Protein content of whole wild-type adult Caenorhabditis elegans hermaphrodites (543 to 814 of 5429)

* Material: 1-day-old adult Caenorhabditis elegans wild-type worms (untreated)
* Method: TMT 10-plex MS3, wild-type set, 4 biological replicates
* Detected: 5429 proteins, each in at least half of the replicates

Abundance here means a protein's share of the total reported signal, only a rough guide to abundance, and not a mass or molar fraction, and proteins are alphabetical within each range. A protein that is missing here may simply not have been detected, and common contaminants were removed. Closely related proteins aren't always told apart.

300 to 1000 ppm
Gene name	Name
4D656	Endoplasmic reticulum transmembrane protein
aagr-3	Acid Alpha Glucosidase Relate
abtm-1	ABC Transporter, Mitochondrial
acbp-1	Acyl-CoA-binding protein homolog 1
acdh-1	Acyl CoA DeHydrogenase
acdh-9	Acyl CoA DeHydrogenase
acer-1	ACEtyl-CoA Regulator
acp-6	ACid Phosphatase family
acs-14	Fatty Acid CoA Synthetase family
adh-5	Alcohol dehydrogenase class-3
aipl-1	AIP1 (Actin Interacting Protein 1) Like
ajm-1	Apical junction molecule ajm-1
alh-12	ALdehyde deHydrogenase
alh-7	ALdehyde deHydrogenase
alp-1	ALP/Enigma encoding
aly-3	Ref/ALY RNA export adaptor family
apa-2	AdaPtin, Alpha chain (Clathrin associated complex)
app-1	Xaa-Pro aminopeptidase app-1
ard-1	Alcohol/Ribitol Dehydrogenase family
arp-1	Actin-Related Proteins
asg-2	Probable ATP synthase subunit g 2, mitochondrial
asp-1	Aspartic protease 1
atic-1	5-Aminoimidazole-4-carboxamide ribonucleotide formylTransferase/IMP Cyclohydrolase homolog
B0024.11	Putative pseudouridine synthase B0024.11
B0205.6	cysteine desulfurase
B0250.5	Probable 3-hydroxyisobutyrate dehydrogenase, mitochondrial
B0395.3	Choline/carnitine acyltransferase domain-containing protein
bag-1	BAG family molecular chaperone regulator 1
bckd-1a	Branched Chain Keto acid Dehydrogenase e1 (E1) subunit
C01G10.8	Activator of Hsp90 ATPase AHSA1-like N-terminal domain-containing protein
C02F5.3	Uncharacterized GTP-binding protein C02F5.3
C05D12.3	EGF-like domain-containing protein
C06G3.5	adenosine deaminase
C07A12.7	TOM1-like protein 2
C07D8.6	NADP-dependent oxidoreductase domain-containing protein
C14C10.5	Proteasome activator complex subunit 4
C18A3.3	Probable rRNA-processing protein EBP2 homolog
C18C4.5	GRIP domain-containing protein
C24H12.4	RNA helicase
C46C2.2	Major facilitator superfamily (MFS) profile domain-containing protein
C49A9.9	FHA domain-containing protein
cap-1	F-actin-capping protein subunit alpha
cap-2	F-actin-capping protein subunit beta
cars-1	Cysteinyl Amino-acyl tRNA Synthetase
cas-1	Adenylyl cyclase-associated protein
cbs-1	Cystathionine beta-synthase cbs-1
ccr-4	CCR (Yeast CCR4/NOT complex component) homolog
cdc-48.1	Transitional endoplasmic reticulum ATPase homolog 1
cdc-48.2	Transitional endoplasmic reticulum ATPase homolog 2
cdkr-3	CDK5RAP3 protein homolog
CELE_D2045.2	Proteasome component Ecm29 N-terminal domain-containing protein
CELE_F10E7.5	Ribosome assembly factor mrt4
CELE_F11A10.7	RRM domain-containing protein
CELE_F40A3.3	Phosphatidylethanolamine-binding protein
CELE_F48E8.3	fumarate reductase (NADH)
CELE_F56A8.3	Disease resistance R13L4/SHOC-2-like LRR domain-containing protein
CELE_F57H12.6	DUF148 domain-containing protein
CELE_F59C6.5	NADH dehydrogenase [ubiquinone] 1 beta subcomplex subunit 10
CELE_H06I04.3	Putative rRNA methyltransferase
CELE_K04C2.2	DNA polymerase V
CELE_K07E3.4	formate--tetrahydrofolate ligase
CELE_M142.5	AD domain-containing protein
CELE_R05F9.6	phosphoglucomutase (alpha-D-glucose-1,6-bisphosphate-dependent)
CELE_R07H5.8	Adenosine kinase
CELE_R148.3	DUF4476 domain-containing protein
CELE_R151.2	ribose-phosphate diphosphokinase
CELE_R186.3	ADP-ribosylation factor-related protein 1
CELE_T02H6.1	WD_REPEATS_REGION domain-containing protein
CELE_T03D8.6	Gamma-glutamyltranspeptidase 1
CELE_T05H10.1	Ubiquitin carboxyl-terminal hydrolase
CELE_T12D8.9	Protein PFC0760c-like
CELE_T19B10.2	DUF19 domain-containing protein
CELE_T28C6.7	Kinesin motor domain-containing protein
CELE_VF13D12L.3	Malate dehydrogenase
CELE_W05H9.1	Lysosome-Related Organelle protein
CELE_Y18D10A.11	Dynein regulatory complex subunit 4
CELE_Y23H5B.5	U3 small nucleolar RNA-associated protein 15 homolog
CELE_Y25C1A.13	Delta(3,5)-Delta(2,4)-dienoyl-CoA isomerase, mitochondrial
CELE_Y37E11AM.3	3-dehydrosphinganine reductase
CELE_Y38F2AR.12	5-oxoprolinase
CELE_Y43F4B.5	Phosphoglucomutase-2
CELE_Y45F10B.13	Chitin-binding type-2 domain-containing protein
CELE_Y54E2A.4	Activating signal cointegrator 1 complex subunit 3
CELE_Y61A9LA.10	Bms1-type G domain-containing protein
CELE_Y62H9A.5	Conserved secreted protein
CELE_Y66D12A.9	Proteasome activator complex subunit 3
CELE_Y71G10AL.1	RRM domain-containing protein
CELE_Y71G12B.6	NAD(P)-binding domain-containing protein
CELE_ZK1307.8	Glucosidase 2 subunit beta
CELE_ZK550.3	Peptidase M3A/M3B catalytic domain-containing protein
cey-4	C. Elegans Y-box
cle-1	CoLlagen with Endostatin domain
clik-2	Calponin-like protein clik-2
cls-2	CLASP family of microtubule-binding proteins
col-124	COLlagen
coq-8	Atypical kinase coq-8, mitochondrial
cox-5A	Cytochrome c oxidase subunit 5A, mitochondrial
cpn-3	Calponin-homology (CH) domain-containing protein
cpr-6	Cathepsin B-like cysteine proteinase 6
cth-2	Putative cystathionine gamma-lyase 2
ctps-1	CTP synthase
ctsa-1.2	Serine carboxypeptidase ctsa-1.2
cul-2	Cullin-2
cul-3	Cullin-3
cyc-1	CYtochrome C
cyn-5	Peptidyl-prolyl cis-trans isomerase 5
cyn-6	Peptidyl-prolyl cis-trans isomerase 6
cysl-3	Cysteine synthase 3
ddx-15	Pre-mRNA-splicing factor ATP-dependent RNA helicase ddx-15
ddx-27	DEAD boX helicase homolog
deps-1	P-granule-associated protein deps-1
dhs-25	DeHydrogenases, Short chain
did-2	Doa4-Independent Degradation, homologous to yeast Did2
disl-2	DIS3-like exonuclease 2
dlst-1	DihydroLipoamide S-SuccinylTransferase
dnj-12	DNaJ domain (Prokaryotic heat shock protein)
dnj-13	DNaJ domain (Prokaryotic heat shock protein)
dnj-16	DNaJ domain (Prokaryotic heat shock protein)
dnj-20	DnaJ homolog dnj-20
dpf-4	Dipeptidyl Peptidase Four (IV) family
dyn-1	Dynamin
dys-1	Dystrophin-1
eat-3	Dynamin-like GTPase OPA1, mitochondrial
egl-4	cGMP-dependent protein kinase egl-4
eif-2alpha	Eukaryotic Initiation Factor
eif-2gamma	Eukaryotic Initiation Factor
eif-3.B	Eukaryotic translation initiation factor 3 subunit B
eif-3.D	Eukaryotic translation initiation factor 3 subunit D
eif-3.K	Eukaryotic translation initiation factor 3 subunit K
elo-1	Long chain fatty acid elongase 1
elpc-1	Elongator complex protein 1
F15G9.1	Uncharacterized protein F15G9.1
F23B12.7	Uncharacterized protein F23B12.7
F37C4.5	Protein F37C4.5
F54F2.9	Uncharacterized protein F54F2.9
F55F8.3	Periodic tryptophan protein 2 homolog
fbp-1	Fructose-1,6-BiPhosphatase
fkb-2	Peptidylprolyl isomerase
glh-4	ATP-dependent RNA helicase glh-4
gln-3	Glutamine synthetase
gmpr-1	GMP reductase
golg-4	GOLGi associated coiled-coil protein homolog
got-2.2	Aspartate aminotransferase
gsr-1	Glutathione reductase, mitochondrial
gst-27	Glutathione S-Transferase
gsy-1	Glycogen [starch] synthase
hcp-1	HoloCentric chromosome binding Protein
him-1	Structural maintenance of chromosomes protein 1
hipr-1	Huntington interacting protein related 1
hpo-27	Maestro heat-like repeat-containing protein family member 1 homolog
hrpa-1	Heterogeneous nuclear ribonucleoprotein A1
hrpf-2	HnRNP F homolog
hsr-9	Protein hsr-9
ifc-1	Intermediate filament protein ifc-1
ifet-1	Translational repressor ifet-1
imb-1	IMportin Beta family
immt-2	MICOS complex subunit MIC60-2
inx-5	Innexin-5
ipla-1	Intracellular phospholipase A1
isw-1	Chromatin-remodeling complex ATPase chain isw-1
itx-1	InTestinal NeureXin-like
kdp-1	KASH (Klarsicht/ANC-1/Syne Homology) Domain Protein
kin-2	cAMP-dependent protein kinase regulatory subunit
klc-2	Kinesin light chain
lam-2	Laminin-like protein lam-2
lap-1	Leucine aminopeptidase 1
lbp-2	Fatty acid-binding protein homolog 2
ldp-1	Lipid droplet localized protein
lec-5	Galectin
let-418	Protein let-418
lron-7	ELRR (Extracellular Leucine-Rich Repeat) ONly
mai-2	ATPase inhibitor mai-2, mitochondrial
mcm-4	DNA replication licensing factor mcm-4
mct-3	MonoCarboxylate Transporter family
misc-1	Mitochondrial 2-oxoglutarate/malate carrier protein
mrpl-44	Large ribosomal subunit protein mL44
mrps-17	Small ribosomal subunit protein uS17m
mrps-22	Mitochondrial Ribosomal Protein, Small
mrps-35	Mitochondrial Ribosomal Protein, Small
mua-3	Transmembrane cell adhesion receptor mua-3
nap-1	Nucleosome Assembly Protein
nars-1	Asparagine--tRNA ligase, cytoplasmic
nasp-2	NASP (Human Nuclear Autoantigenic Sperm Protein) homolog
ndk-1	Nucleoside diphosphate kinase
nep-22	NEPrilysin metallopeptidase family
nkb-3	Probable sodium/potassium-transporting ATPase subunit beta-3
nono-1	NONO (Conserved nuclear protein, aka PSF) homolog
npp-10	Nuclear pore complex protein Nup98-Nup96
npp-13	Nuclear pore protein
npp-16	Nuclear Pore complex Protein
npp-7	Nuclear Pore complex Protein
nud-1	Aspergillus NUclear Division related
nuo-4	NADH dehydrogenase [ubiquinone] 1 alpha subcomplex subunit 10, mitochondrial
ogdh-2	Probable 2-oxoadipate dehydrogenase complex component E1 homolog
pas-3	Proteasome subunit alpha type-4
pas-6	Proteasome subunit alpha type-1
pbs-2	Proteasome subunit beta type
pbs-7	Proteasome subunit beta
pes-9	Patterned Expression Site
pfd-5	Probable prefoldin subunit 5
plin-1	Perilipin-1 homolog
pod-1	Coronin-7
prdx-3	Probable peroxiredoxin prdx-3
prmt-1	Protein arginine N-methyltransferase 1
prmt-5	Protein arginine N-methyltransferase 5
prp-19	Pre-mRNA-processing factor 19
prp-21	Pre-RNA processing 21
prp-3	Yeast PRP (Splicing factor) related
rab-1	RAB family
rab-11.1	Ras-related protein rab-11.1
rab-7	RAB family
ran-1	GTP-binding nuclear protein ran-1
rde-12	DEAD-box ATP-dependent RNA helicase rde-12
rho-1	Ras-like GTP-binding protein rhoA
ril-1	RNAi-Induced Longevity
rmd-2	Regulator of Microtubule Dynamics
rod-1	Kinetochore-associated protein rod-1
rpb-2	DNA-directed RNA polymerase II subunit RPB2
rpl-23A.1	Large ribosomal subunit protein uL23A
rpl-24	Large ribosomal subunit protein eL24
rpl-27	Large ribosomal subunit protein eL27
rpl-30	Ribosomal Protein, Large subunit
rpl-34	Ribosomal Protein, Large subunit
rpl-35A	Large ribosomal subunit protein eL33
rpl-37A	Large ribosomal subunit protein eL43
rpn-13	Proteasomal ubiquitin receptor ADRM1 homolog
rpn-7	26S proteasome non-ATPase regulatory subunit 6
rps-14	Small ribosomal subunit protein uS11
rps-21	Small ribosomal subunit protein eS21
rpt-4	Probable 26S proteasome regulatory subunit 10B
rrp-1	Ribosomal RNA processing protein 1 homolog
rsp-3	Probable splicing factor, arginine/serine-rich 3
rsp-8	SR Protein (Splicing factor)
ruvb-1	RuvB-like 1
sart-3	Spliceosome associated factor 3, U4/U6 recycling protein
sdha-2	Succinate dehydrogenase [ubiquinone] flavoprotein subunit, mitochondrial
sdhb-1	Succinate dehydrogenase [ubiquinone] iron-sulfur subunit, mitochondrial
sel-2	Putative neurobeachin homolog
smc-3	Structural maintenance of chromosomes protein 3
smc-4	Structural maintenance of chromosomes protein 4
spd-5	Spindle-defective protein 5
sptl-3	Serine palmitoyltransferase 3
stt-3	Dolichyl-diphosphooligosaccharide--protein glycosyltransferase subunit stt-3
swsn-1	SWI/SNF nucleosome remodeling complex component
T16G12.1	Putative aminopeptidase-2
T27F2.1	Uncharacterized protein T27F2.1
taco-1	Translational Activator of Cytochrome c Oxidase
tag-151	Pre-rRNA-processing protein TSR1 homolog
tbb-2	Tubulin beta-2 chain
tdp-1	Tar DNA-binding protein homolog 1
teg-4	Tumorous Enhancer of Glp-1(Gf)
tfg-1	Protein tfg-1
tomm-20	Mitochondrial import receptor subunit TOM20 homolog
tram-1	Translocating chain-associated membrane protein
trap-3	TRanslocon-Associated Protein
tsg-101	Tumor Susceptibility Gene homolog
ubr-5	UBR E3 ubiquitin ligase homolog
ubxn-3	UBX domain-containing protein 3
ucr-2.1	Ubiquinol-Cytochrome c oxidoReductase complex
ucr-2.2	Ubiquinol-Cytochrome c oxidoReductase complex
unc-27	Troponin I 2
unc-43	Calcium/calmodulin-dependent protein kinase type II
unc-68	Ryanodine receptor
unc-78	Actin-interacting protein 1
vha-19	V-type proton ATPase subunit S1
vit-4	Vitellogenin-4
vps-2	Related to yeast Vacuolar Protein Sorting factor
wago-4	Argonaute protein wago-4
Y54F10AM.8	Putative phospholipase B-like 3
ymel-1	ATP-dependent zinc metalloprotease YME1 homolog
zbp-1	Zipcode Binding Protein homolog
zig-12	2 (Zwei) IG domain protein